**Proteome of laser-captured neurons from 4-month-old wild-type mouse brain (rows 1–437 of 6561)**

Neurons were cut from brain sections of 4-month-old wild-type mice by laser capture microdissection and analysed by label-free data-independent mass spectrometry. These animals serve as controls for two amyloid mouse models of Alzheimer's disease, 5xFAD and App NL-G-F.

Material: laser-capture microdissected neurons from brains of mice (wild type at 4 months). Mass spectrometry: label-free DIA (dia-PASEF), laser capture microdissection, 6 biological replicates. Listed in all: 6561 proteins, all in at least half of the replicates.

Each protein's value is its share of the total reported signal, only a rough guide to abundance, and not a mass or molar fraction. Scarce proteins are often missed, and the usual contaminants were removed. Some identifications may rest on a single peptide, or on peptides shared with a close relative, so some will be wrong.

Symbol	Description	Amount (ppm)	Seen in
Tubb2b	Tubulin beta-2B chain	21000	6/6
H4c1	Histone H4	13000	6/6
H2ac4/H2ac6/H2ac7/…	Histone H2A type 1-B	12000	6/6
Tuba1b	Tubulin alpha-1B chain	9500	6/6
Atp5f1a	ATP synthase F(1) complex subunit alpha, mitochondrial	8800	6/6
Atp1a3	Sodium/potassium-transporting ATPase subunit alpha-3	8100	6/6
Camk2a	Calcium/calmodulin-dependent protein kinase type II subunit alpha	7600	6/6
Mdh1	Malate dehydrogenase, cytoplasmic	7000	6/6
Cltc	Clathrin heavy chain 1	6700	6/6
Ywhaz	14-3-3 protein zeta/delta	6600	6/6
Stxbp1	Syntaxin-binding protein 1	6400	6/6
H2bc7/H2bc14/H2bc3/…	Histone H2B type 1-F/J/L	6000	6/6
Slc25a5	ADP/ATP translocase 2	5900	6/6
Tubb3	Tubulin beta-3 chain	5700	6/6
Atp1b1	Sodium/potassium-transporting ATPase subunit beta-1	5200	6/6
Tubb4b	Tubulin beta-4B chain	5200	6/6
Tuba3a	Tubulin alpha-3 chain	5100	6/6
Dpysl2	Dihydropyrimidinase-related protein 2	5000	6/6
Slc25a4	ADP/ATP translocase 1	4900	6/6
Tubb5	Tubulin beta-5 chain	4900	6/6
Tuba4a	Tubulin alpha-4A chain	4800	6/6
Atp5f1b	ATP synthase F(1) complex catalytic subunit beta, mitochondrial	4800	6/6
Aldoa	Fructose-bisphosphate aldolase A	4400	6/6
Eef1a2	Elongation factor 1-alpha 2	4100	6/6
Gnao1	Guanine nucleotide-binding protein G(o) subunit alpha	4100	6/6
Atp1a1	Sodium/potassium-transporting ATPase subunit alpha-1	3800	6/6
Nsf	Vesicle-fusing ATPase	3200	6/6
Aco2	Aconitate hydratase, mitochondrial	3100	6/6
Gpm6a	Neuronal membrane glycoprotein M6-a	2900	6/6
Syngr3	Synaptogyrin-3	2800	6/6
Crmp1	Collapsin response mediator protein 1	2700	6/6
Vdac2	Non-selective voltage-gated ion channel VDAC2	2700	6/6
Ldhb	L-lactate dehydrogenase B chain	2600	6/6
Vdac1	Non-selective voltage-gated ion channel VDAC1	2400	6/6
Got2	Aspartate aminotransferase, mitochondrial	2400	6/6
Hk1	Hexokinase-1	2400	6/6
Atp5me	ATP synthase F(0) complex subunit e, mitochondrial	2400	6/6
H3-5/H3-3a	Histone H3.3C	2400	6/6
Dpysl3	Dihydropyrimidinase-related protein 3	2400	6/6
Atp6v0d1	V-type proton ATPase subunit d 1	2400	6/6
Hspa1l	Heat shock 70 kDa protein 1-like	2400	6/6
Atp1a2	Sodium/potassium-transporting ATPase subunit alpha-2	2300	6/6
Gapdh	Glyceraldehyde-3-phosphate dehydrogenase	2300	6/6
Sh3gl2	Endophilin-A1	2300	6/6
Hsp90ab1	Heat shock protein HSP 90-beta	2300	6/6
Mal2	Protein MAL2	2300	6/6
Cfl1	Cofilin-1	2300	6/6
Dnm1	Dynamin-1	2200	6/6
Kxd1	KxDL motif-containing protein 1	2200	6/6
Mtco2	Cytochrome c oxidase subunit 2	2200	6/6
Cs	Citrate synthase, mitochondrial	2100	6/6
Ywhag	14-3-3 protein gamma	2100	6/6
Hspa8	Heat shock cognate 71 kDa protein	2100	6/6
Atp6v0a1	V-type proton ATPase 116 kDa subunit a 1	2000	6/6
Hba	Hemoglobin subunit alpha	2000	6/6
Tubal3	Tubulin alpha chain-like 3	2000	6/6
Vdac3	Non-selective voltage-gated ion channel VDAC3	2000	6/6
Ap2s1	AP-2 complex subunit sigma	2000	6/6
Ap2a1	AP-2 complex subunit alpha-1	1900	6/6
Syn1	Synapsin-1	1900	6/6
Cnp	2',3'-cyclic-nucleotide 3'-phosphodiesterase	1900	6/6
Atp5f1c	ATP synthase F(1) complex subunit gamma, mitochondrial	1800	6/6
Atp5pb	ATP synthase peripheral stalk subunit b, mitochondrial	1800	6/6
Thy1	Thy-1 membrane glycoprotein	1800	6/6
Tubb4a	Tubulin beta-4A chain	1800	6/6
Prss3b	Serine protease 3B	1800	6/6
Gnb2	Guanine nucleotide-binding protein G(I)/G(S)/G(T) subunit beta-2	1700	6/6
Gdi1	Rab GDP dissociation inhibitor alpha	1700	6/6
Cox4i1	Cytochrome c oxidase subunit 4 isoform 1, mitochondrial	1700	6/6
Actb	Actin, cytoplasmic 1	1700	6/6
Sptan1	Spectrin alpha chain, non-erythrocytic 1	1700	6/6
Atp6v1b2	V-type proton ATPase subunit B, brain isoform	1700	6/6
Ywhab	14-3-3 protein beta/alpha	1700	6/6
Slc25a13	Electrogenic aspartate/glutamate antiporter SLC25A13, mitochondrial	1600	6/6
Tuba3b		1600	6/6
Camk2g	Calcium/calmodulin-dependent protein kinase type II subunit gamma	1600	6/6
Atp5mf	ATP synthase F(0) complex subunit f, mitochondrial	1600	6/6
Ldha	L-lactate dehydrogenase A chain	1600	6/6
Tubb2a	Tubulin beta-2A chain	1500	6/6
Syn2	Synapsin-2	1500	6/6
Hspa12a	Heat shock 70 kDa protein 12A	1500	6/6
Snap91	Clathrin coat assembly protein AP180	1500	6/6
Pura	Transcriptional activator protein Pur-alpha	1500	6/6
Sptbn1	Spectrin beta chain, non-erythrocytic 1	1500	6/6
H1-4	Histone H1.4	1500	6/6
Tmem63c	Osmosensitive cation channel TMEM63C	1500	6/6
Prdx5	Peroxiredoxin-5, mitochondrial	1500	6/6
Idh3a	Isocitrate dehydrogenase [NAD] subunit alpha, mitochondrial	1500	6/6
Ppp2r1a	Serine/threonine-protein phosphatase 2A 65 kDa regulatory subunit A alpha isoform	1500	6/6
Cntn1	Contactin-1	1500	6/6
Actn4	Alpha-actinin-4	1500	6/6
Glul	Glutamine synthetase	1500	6/6
Ckmt1	Creatine kinase U-type, mitochondrial	1500	6/6
Atp5po	ATP synthase peripheral stalk subunit OSCP, mitochondrial	1500	6/6
Ap1b1	AP-1 complex subunit beta-1	1400	6/6
Pkm	Pyruvate kinase PKM	1400	6/6
Smap2	Stromal membrane-associated protein 2	1400	6/6
Plp1	Myelin proteolipid protein	1400	6/6
Eif4a1	Eukaryotic initiation factor 4A-I	1400	6/6
Ndufa4	Cytochrome c oxidase subunit NDUFA4	1400	6/6
Arpc4	Actin-related protein 2/3 complex subunit 4	1400	6/6
Stx1b	Syntaxin-1B	1400	6/6
Dlat	Dihydrolipoyllysine-residue acetyltransferase component of pyruvate dehydrogenase complex, mitochondrial	1400	6/6
Syngr1	Synaptogyrin-1	1400	6/6
Sncb	Beta-synuclein	1400	6/6
Ina	Alpha-internexin	1400	6/6
Map2	Microtubule-associated protein 2	1300	6/6
Atp2b1	Plasma membrane calcium-transporting ATPase 1	1300	6/6
Ncdn	Neurochondrin	1300	6/6
Uqcrc2	Cytochrome b-c1 complex subunit 2, mitochondrial	1300	6/6
Slc25a11	Mitochondrial 2-oxoglutarate/malate carrier protein	1300	6/6
Ndufs3	NADH dehydrogenase [ubiquinone] iron-sulfur protein 3, mitochondrial	1200	6/6
uc009slr.2		1200	6/6
Ywhae	14-3-3 protein epsilon	1200	6/6
Actbl2	Beta-actin-like protein 2	1200	6/6
Got1	Aspartate aminotransferase, cytoplasmic	1200	6/6
Uqcrc1	Cytochrome b-c1 complex subunit 1, mitochondrial	1200	6/6
Gnai2	Guanine nucleotide-binding protein G(i) subunit alpha-2	1200	6/6
Lgi1	Leucine-rich glioma-inactivated protein 1	1200	6/6
Hsp90aa1	Heat shock protein HSP 90-alpha	1200	6/6
Ddx5	Probable ATP-dependent RNA helicase DDX5	1200	6/6
Hnrnpa2b1	Heterogeneous nuclear ribonucleoproteins A2/B1	1200	6/6
Pacsin1	Protein kinase C and casein kinase substrate in neurons protein 1	1200	6/6
Idh3b	Isocitrate dehydrogenase	1200	6/6
Gna11	Guanine nucleotide-binding protein subunit alpha-11	1200	6/6
Atp2b2	Plasma membrane calcium-transporting ATPase 2	1200	6/6
Rtn1	Reticulon	1200	6/6
Tubb1	Tubulin beta-1 chain	1200	6/6
Mdh2	Malate dehydrogenase, mitochondrial	1100	6/6
Pdha1	Pyruvate dehydrogenase E1 component subunit alpha, somatic form, mitochondrial	1100	6/6
Ube2n	Ubiquitin-conjugating enzyme E2 N	1100	6/6
Ndufa13	NADH dehydrogenase [ubiquinone] 1 alpha subcomplex subunit 13	1100	6/6
Map1lc3b	Microtubule-associated protein 1 light chain 3 beta	1100	6/6
Hnrnpk	Heterogeneous nuclear ribonucleoprotein K	1100	6/6
H1-2	Histone H1.2	1100	6/6
Ndufs1	NADH-ubiquinone oxidoreductase 75 kDa subunit, mitochondrial	1100	6/6
Nop58	Nucleolar protein 58	1100	6/6
Slc1a2	Excitatory amino acid transporter 2	1100	6/6
Ncam1	Neural cell adhesion molecule 1	1100	6/6
Nefl	Neurofilament light polypeptide	1100	6/6
Syt1	Synaptotagmin-1	1100	6/6
Atp6v1a	V-type proton ATPase catalytic subunit A	1100	6/6
Tnr	Tenascin-R	1100	6/6
Atp5mg	ATP synthase F(0) complex subunit g, mitochondrial	1100	6/6
Slc3a2	Amino acid transporter heavy chain SLC3A2	1100	6/6
Ap2b1	AP-2 complex subunit beta	1100	6/6
Dpf2	Zinc finger protein ubi-d4	1100	6/6
Slc25a22	Mitochondrial glutamate carrier 1	1000	6/6
Atp5pd	ATP synthase peripheral stalk subunit d, mitochondrial	1000	6/6
Slc25a12	Electrogenic aspartate/glutamate antiporter SLC25A12, mitochondrial	1000	6/6
Rps9	Small ribosomal subunit protein uS4	1000	6/6
Map1b	Microtubule-associated protein 1B	1000	6/6
Gstm1	Glutathione S-transferase Mu 1	990	6/6
Sfxn3	Sideroflexin-3	990	6/6
Pygb	Glycogen phosphorylase, brain form	990	6/6
Synj1	Synaptojanin-1	990	6/6
Hars1	Histidine--tRNA ligase, cytoplasmic	990	6/6
Ndufa10	NADH dehydrogenase [ubiquinone] 1 alpha subcomplex subunit 10, mitochondrial	970	6/6
Rpl27a	Large ribosomal subunit protein uL15	970	6/6
Ank3	480-kDa ankyrinG	960	6/6
Rplp1	Large ribosomal subunit protein P1	950	6/6
Ywhah	14-3-3 protein eta	950	6/6
Gdi2	Rab GDP dissociation inhibitor beta	940	6/6
Hspd1	60 kDa heat shock protein, mitochondrial	940	6/6
Zdbf2	DBF4-type zinc finger-containing protein 2 homolog	930	6/6
Septin3	Neuronal-specific septin-3	920	6/6
Napg	Gamma-soluble NSF attachment protein	920	6/6
Phf24	PHD finger protein 24	920	6/6
Cmpk1	UMP-CMP kinase	900	6/6
Gpm6b	Neuronal membrane glycoprotein M6-b	900	6/6
Ogdh	2-oxoglutarate dehydrogenase complex component E1	890	6/6
Ap2m1	AP-2 complex subunit mu	890	6/6
Eef1g	Elongation factor 1-gamma	880	6/6
Uba1	Ubiquitin-like modifier-activating enzyme 1	880	6/6
Phb2	Prohibitin-2	870	6/6
Atp2a2	Sarcoplasmic/endoplasmic reticulum calcium ATPase 2	870	6/6
Slc25a3	Solute carrier family 25 member 3	860	6/6
Ppp3ca	Protein phosphatase 3 catalytic subunit alpha	860	6/6
Gnaq	Guanine nucleotide-binding protein G(q) subunit alpha	850	6/6
Rplp0	Large ribosomal subunit protein uL10	840	6/6
Tpi1	Triosephosphate isomerase	840	6/6
Napa	Alpha-soluble NSF attachment protein	830	6/6
Ndrg2	Protein NDRG2	820	6/6
Hnrnph1	Heterogeneous nuclear ribonucleoprotein H	810	6/6
Ahcyl2	Putative adenosylhomocysteinase 3	800	6/6
Rpl4	Large ribosomal subunit protein uL4	800	6/6
Acot7	Cytosolic acyl coenzyme A thioester hydrolase	800	6/6
Pcbp2	Poly(rC)-binding protein 2	790	6/6
Eef1a1	Elongation factor 1-alpha 1	790	6/6
Snap25	Synaptosomal-associated protein 25	780	6/6
Vcp	Transitional endoplasmic reticulum ATPase	780	6/6
Rps8	Small ribosomal subunit protein eS8	780	6/6
Uqcr10	Cytochrome b-c1 complex subunit 9	780	6/6
Rps18	Small ribosomal subunit protein uS13	780	6/6
Gnb4	Guanine nucleotide-binding protein subunit beta-4	770	6/6
Rpl23a	Large ribosomal subunit protein uL23	770	6/6
Ndufs8	NADH dehydrogenase [ubiquinone] iron-sulfur protein 8, mitochondrial	770	6/6
Basp1	Brain acid soluble protein 1	760	6/6
Map6	Microtubule-associated protein 6	760	6/6
Prdx2	Peroxiredoxin-2	750	6/6
Rps3	Small ribosomal subunit protein uS3	750	6/6
Idh3g	Isocitrate dehydrogenase [NAD] subunit gamma 1, mitochondrial	740	6/6
Hnrnpd	Heterogeneous nuclear ribonucleoprotein D0	740	6/6
Dlg4	Disks large homolog 4	730	6/6
Rpl15	Large ribosomal subunit protein eL15	730	6/6
Gnb1	Guanine nucleotide-binding protein G(I)/G(S)/G(T) subunit beta-1	720	6/6
Mog	Myelin-oligodendrocyte glycoprotein	720	6/6
Sv2a	Synaptic vesicle glycoprotein 2A	720	6/6
Tubb6	Tubulin beta-6 chain	710	6/6
Slc12a5	Solute carrier family 12 member 5	710	6/6
Cherp	SURP motif domain-containing protein	710	6/6
Scamp5	Secretory carrier-associated membrane protein 5	700	6/6
Rpl7	Large ribosomal subunit protein uL30	700	6/6
Septin12	Septin 12	700	6/6
Acta2	Actin, aortic smooth muscle	700	6/6
Pfkm	ATP-dependent 6-phosphofructokinase, muscle type	690	6/6
Eef2	Elongation factor 2	690	6/6
Pcbp1	Poly(rC)-binding protein 1	690	6/6
Dync1h1	Cytoplasmic dynein 1 heavy chain 1	680	6/6
Oxct1	Succinyl-CoA:3-ketoacid coenzyme A transferase 1, mitochondrial	680	6/6
Atp6v1h	V-type proton ATPase subunit H	680	6/6
Vps35	Vacuolar protein sorting-associated protein 35	680	6/6
Slc2a3	Solute carrier family 2, facilitated glucose transporter member 3	660	6/6
Sod2	Superoxide dismutase [Mn], mitochondrial	660	6/6
Carmil3	Capping protein, Arp2/3 and myosin-I linker protein 3	660	6/6
Ndufs2	NADH dehydrogenase [ubiquinone] iron-sulfur protein 2, mitochondrial	650	6/6
Ptpa	Serine/threonine-protein phosphatase 2A activator	650	6/6
Pdhb	Pyruvate dehydrogenase E1 component subunit beta, mitochondrial	650	6/6
Golga5		650	6/6
Ak1	Adenylate kinase isoenzyme 1	640	6/6
Alb	Albumin	640	6/6
Rps16	Small ribosomal subunit protein uS9	630	6/6
Rps11	Small ribosomal subunit protein uS17	630	6/6
Sucla2	Succinate--CoA ligase [ADP-forming] subunit beta, mitochondrial	630	6/6
Uqcr11	Cytochrome b-c1 complex subunit 10	620	6/6
Pfkp	ATP-dependent 6-phosphofructokinase, platelet type	610	6/6
Ndufa2	NADH dehydrogenase [ubiquinone] 1 alpha subcomplex subunit 2	610	6/6
Acat1	Acetyl-CoA acetyltransferase, mitochondrial	610	6/6
Psmb2	Proteasome subunit beta type-2	610	6/6
Bcan	Brevican core protein	600	6/6
Slc1a3	Excitatory amino acid transporter 1	600	6/6
Cyfip1	Cytoplasmic FMR1-interacting protein 1	590	6/6
Nlrp1a		590	6/6
Myo5a	Myosin VA	590	6/6
Gda	Guanine deaminase	590	6/6
Mapk1	Mitogen-activated protein kinase 1	590	6/6
Atp5f1d	ATP synthase F(1) complex subunit delta, mitochondrial	580	6/6
Add1	Alpha-adducin	580	6/6
Amph	Amphiphysin	580	6/6
Add2	Beta-adducin	580	6/6
Hnrnpul2	Heterogeneous nuclear ribonucleoprotein U-like protein 2	580	6/6
Pfn2	Profilin-2	570	6/6
Pfn1	Profilin-1	570	6/6
Grin1	Glutamate receptor	570	6/6
Ndufv1	NADH dehydrogenase [ubiquinone] flavoprotein 1, mitochondrial	570	6/6
Tcp1	T-complex protein 1 subunit alpha	570	6/6
Immt	MICOS complex subunit Mic60	570	6/6
Gm5409	trypsin	560	6/6
Ank2	Ankyrin-2	560	6/6
Cd47	Leukocyte surface antigen CD47	560	6/6
Cotl1	Coactosin-like protein	560	6/6
Phb1	Prohibitin 1	560	6/6
Coro1a	Coronin-1A	560	6/6
Ogdhl	oxoglutarate dehydrogenase (succinyl-transferring)	560	6/6
Myef2	Myelin expression factor 2	550	6/6
H1-0	Histone H1.0	550	6/6
Efhd2	EF-hand domain-containing protein D2	540	6/6
Usp5	Ubiquitin carboxyl-terminal hydrolase 5	540	6/6
Slc17a7	Vesicular glutamate transporter 1	540	6/6
Rpl14	Large ribosomal subunit protein eL14	540	6/6
Camk2b	calcium/calmodulin-dependent protein kinase	540	6/6
Atp6v1e1	V-type proton ATPase subunit E 1	540	6/6
Septin5	Septin-5	540	6/6
Rpl6	Large ribosomal subunit protein eL6	540	6/6
Cand1	Cullin-associated NEDD8-dissociated protein 1	530	6/6
Rpl12	Large ribosomal subunit protein uL11	530	6/6
Rpl13	Large ribosomal subunit protein eL13	530	6/6
Rab10	Ras-related protein Rab-10	530	6/6
Gls	Glutaminase kidney isoform, mitochondrial	530	6/6
Arpc5l	Actin-related protein 2/3 complex subunit 5-like protein	520	6/6
Uqcrfs1	Cytochrome b-c1 complex subunit Rieske, mitochondrial	520	6/6
Septin7	Septin	510	6/6
Pdia3	Protein disulfide-isomerase A3	510	6/6
Adprs	ADP-ribosylhydrolase ARH3	510	6/6
Sfxn5	Sideroflexin-5	510	6/6
Hnrnpm	Heterogeneous nuclear ribonucleoprotein M	510	6/6
Fmnl2	Formin-like protein 2	510	6/6
Atp6v1d	V-type proton ATPase subunit D	500	6/6
Ddost	Dolichyl-diphosphooligosaccharide--protein glycosyltransferase 48 kDa subunit	500	6/6
Ddx39b	Spliceosome RNA helicase Ddx39b	500	6/6
Mtatp8	ATP synthase F(0) complex subunit 8	500	6/6
Cycs	Cytochrome c, somatic	500	6/6
Homer1	Homer protein homolog 1	500	6/6
Npepps	Puromycin-sensitive aminopeptidase	500	6/6
Sptbn2	Spectrin beta chain	500	6/6
Cct3	T-complex protein 1 subunit gamma	500	6/6
Cct8	T-complex protein 1 subunit theta	500	6/6
Omg	Oligodendrocyte-myelin glycoprotein	490	6/6
Ptges3	Prostaglandin E synthase 3	490	6/6
Gpi	Glucose-6-phosphate isomerase	490	6/6
Pcx	Pyruvate carboxylase	490	6/6
Plcb1	1-phosphatidylinositol 4,5-bisphosphate phosphodiesterase beta-1	490	6/6
Cox6b1	Cytochrome c oxidase subunit 6B1	490	6/6
Cct6a	T-complex protein 1 subunit zeta	490	6/6
Rap1gds1	Rap1 GTPase-GDP dissociation stimulator 1	480	6/6
Hspa4l	Heat shock 70 kDa protein 4L	480	6/6
Ndufb8	NADH dehydrogenase [ubiquinone] 1 beta subcomplex subunit 8, mitochondrial	480	6/6
Cadps	Calcium-dependent secretion activator 1	480	6/6
Ywhaq	14-3-3 protein theta	470	6/6
Tppp	Tubulin polymerization-promoting protein	470	6/6
Glud1	Glutamate dehydrogenase 1, mitochondrial	470	6/6
Vapb	Vesicle-associated membrane protein-associated protein B	470	6/6
Arf3/Arf1	ADP-ribosylation factor 3	470	6/6
Gria3	Glutamate receptor 3	470	6/6
Napb	Beta-soluble NSF attachment protein	470	6/6
Rac1	Ras-related C3 botulinum toxin substrate 1	470	6/6
Gnaz	Guanine nucleotide-binding protein G(z) subunit alpha	460	6/6
Gnai1	Guanine nucleotide-binding protein G(i) subunit alpha-1	460	6/6
Calb1	Calbindin	460	6/6
Acly	ATP-citrate synthase	460	6/6
Mif	Macrophage migration inhibitory factor	450	6/6
Samm50	Sorting and assembly machinery component 50 homolog	450	6/6
Anks1b	Ankyrin repeat and sterile alpha motif domain-containing protein 1B	450	6/6
Calr	Calreticulin	450	6/6
Bin1	Myc box-dependent-interacting protein 1	440	6/6
Rab5c	Ras-related protein Rab-5C	440	6/6
Sfpq	Splicing factor, proline- and glutamine-rich	440	6/6
Nap1l1	Nucleosome assembly protein 1-like 1	440	6/6
Rps15a	Small ribosomal subunit protein uS8	440	6/6
Nipsnap2	Protein NipSnap homolog 2	440	6/6
Fh	Fumarate hydratase, mitochondrial	440	6/6
Hnrnpc	Heterogeneous nuclear ribonucleoproteins C1/C2	440	6/6
Dstn	Destrin	440	6/6
Tagln3	Transgelin-3	430	6/6
Cct4	T-complex protein 1 subunit delta	430	6/6
Slc4a4	Electrogenic sodium bicarbonate cotransporter 1	430	6/6
Nme1nme2	Nucleoside diphosphate kinase	430	6/6
Ndufb6	NADH dehydrogenase [ubiquinone] 1 beta subcomplex subunit 6	430	6/6
Acaa2	3-ketoacyl-CoA thiolase, mitochondrial	430	6/6
Tmem65	Transmembrane protein 65	420	6/6
Prdx1	Peroxiredoxin-1	420	6/6
Ap2a2	AP-2 complex subunit alpha-2	420	6/6
Cplx2	Complexin-2	420	6/6
Nptn	Neuroplastin	420	6/6
Sdhb	Succinate dehydrogenase [ubiquinone] iron-sulfur subunit, mitochondrial	420	6/6
H2ac21	Histone H2A type 2-B	420	6/6
Plpp3	Phospholipid phosphatase 3	420	6/6
Rpl24	Large ribosomal subunit protein eL24	420	6/6
Ndufa9	NADH dehydrogenase [ubiquinone] 1 alpha subcomplex subunit 9, mitochondrial	420	6/6
Atp5f1e	ATP synthase F(1) complex subunit epsilon, mitochondrial	420	6/6
Fscn1	Fascin	420	6/6
Capzb	F-actin-capping protein subunit beta	420	6/6
Gm5409		420	6/6
Rps7	Small ribosomal subunit protein eS7	420	6/6
Otub1	Ubiquitin thioesterase OTUB1	410	6/6
Cox7c	Cytochrome c oxidase subunit 7C, mitochondrial	410	6/6
Hspe1	10 kDa heat shock protein, mitochondrial	410	6/6
Ppia	Peptidyl-prolyl cis-trans isomerase A	410	6/6
Mtch2	Mitochondrial carrier homolog 2	410	6/6
Rpl3	Large ribosomal subunit protein uL3	410	6/6
Cyrib	CYFIP-related Rac1 interactor B	410	6/6
Ppp3cb	Serine/threonine-protein phosphatase 2B catalytic subunit beta isoform	400	6/6
Arpc1a	Actin-related protein 2/3 complex subunit 1A	400	6/6
Ca2	Carbonic anhydrase 2	400	6/6
Hsph1	Heat shock protein 105 kDa	400	6/6
Hnmt	Histamine N-methyltransferase	400	6/6
Pfkl	ATP-dependent 6-phosphofructokinase, liver type	400	6/6
Spata13	Spata13 protein	400	6/6
Rab2b	Ras-related protein Rab-2B	400	6/6
Des	Desmin	400	6/6
Cyc1	Cytochrome c1, heme protein, mitochondrial	400	6/6
Cap1	Adenylyl cyclase-associated protein 1	400	6/6
Map2k1	Dual specificity mitogen-activated protein kinase kinase 1	390	6/6
Gpd2	Glycerol-3-phosphate dehydrogenase, mitochondrial	390	6/6
Gng12	Guanine nucleotide-binding protein G(I)/G(S)/G(O) subunit gamma-12	390	6/6
Stip1	Stress-induced-phosphoprotein 1	390	6/6
Hsp90b1	Endoplasmin	390	6/6
Acsl6	Long-chain-fatty-acid--CoA ligase 6	390	6/6
Arhgap1	Rho GTPase activating protein 1	390	6/6
Eef1b	Elongation factor 1-beta	390	6/6
Gria2	Glutamate receptor 2	390	6/6
Pabpc1	Polyadenylate-binding protein 1	390	6/6
Gstm5	Glutathione S-transferase Mu 5	390	6/6
Wdr7	WD repeat-containing protein 7	390	6/6
Ndufb10	NADH dehydrogenase [ubiquinone] 1 beta subcomplex subunit 10	380	6/6
Prxl2a	Peroxiredoxin-like 2A	380	6/6
Capza1	F-actin-capping protein subunit alpha-1	380	6/6
Slc2a1	Solute carrier family 2, facilitated glucose transporter member 1	380	6/6
Sh3glb2	Endophilin-B2	380	6/6
Ncald	Neurocalcin-delta	380	6/6
Psmc3	26S proteasome regulatory subunit 6A	380	6/6
Actr1a	Alpha-centractin	380	6/6
Ddx3x	ATP-dependent RNA helicase DDX3X	380	6/6
Ntm	Neurotrimin	380	6/6
Coro1c	Coronin-1C	380	6/6
Atp5mk	ATP synthase F(0) complex subunit k, mitochondrial	380	6/6
Dnajc6	Auxilin	380	6/6
Ppm1e	Protein phosphatase 1E	380	6/6
Rpl7a	Large ribosomal subunit protein eL8	380	6/6
Nme1	Nucleoside diphosphate kinase A	380	6/6
Ndufv2	NADH dehydrogenase [ubiquinone] flavoprotein 2, mitochondrial	380	6/6
Rpl27	Large ribosomal subunit protein eL27	370	6/6
Suclg1	Succinate--CoA ligase [ADP/GDP-forming] subunit alpha, mitochondrial	370	6/6
Cox6a1	Cytochrome c oxidase subunit 6A1, mitochondrial	370	6/6
Rtn4	Reticulon-4	370	6/6
Slc6a1	Sodium- and chloride-dependent GABA transporter 1	370	6/6
Git1	ARF GTPase-activating protein GIT1	370	6/6
Bdh1	D-beta-hydroxybutyrate dehydrogenase, mitochondrial	370	6/6
Prkacb	cAMP-dependent protein kinase catalytic subunit beta	370	6/6
Vars1	Valine--tRNA ligase	370	6/6
Igsf8	Immunoglobulin superfamily member 8	370	6/6
Dbn1	Drebrin	370	6/6
Ap3b2	AP-3 complex subunit beta-2	370	6/6
Psat1	Phosphoserine aminotransferase	370	6/6
Atp2a3	Sarcoplasmic/endoplasmic reticulum calcium ATPase 3	370	5/6
Necap1	Adaptin ear-binding coat-associated protein 1	370	6/6
Elavl1	ELAV-like protein 1	370	6/6
Kif2a	Kinesin-like protein KIF2A	360	6/6
Rpl18	Large ribosomal subunit protein eL18	360	6/6
Ndrg3	Protein NDRG3	360	6/6
Tom1l2	TOM1-like protein 2	360	6/6
Cab39	Calcium-binding protein 39	360	6/6
Oscp1	Protein OSCP1	360	6/6
Hnrnph2	Heterogeneous nuclear ribonucleoprotein H2	360	6/6
Get3	ATPase GET3	360	6/6
Tufm	Elongation factor Tu, mitochondrial	360	6/6
Pgk1	Phosphoglycerate kinase 1	360	6/6
Plec	Plectin	360	6/6
Pafah1b1	Platelet-activating factor acetylhydrolase IB subunit beta	360	6/6
Rps13	Small ribosomal subunit protein uS15	360	6/6
Dctn2	Dynactin subunit 2	360	6/6
Tomm70	Mitochondrial import receptor subunit TOM70	350	6/6
Actr3	Actin-related protein 3	350	6/6
Aldh2	Aldehyde dehydrogenase, mitochondrial	350	6/6
Kpnb1	Importin subunit beta-1	350	6/6
Sv2b	Synaptic vesicle glycoprotein 2B	350	6/6
Prkcb	Protein kinase C beta type	350	6/6

Neuronal and synaptic proteins rank high, including the neuron-specific pump subunit Atp1a3, Camk2a, Stxbp1, dynamin-1, Gnao1 and beta-III tubulin. Laser-captured cells carry some surrounding tissue with them: myelin basic protein points to nearby myelin, and beta-globin to blood in the section.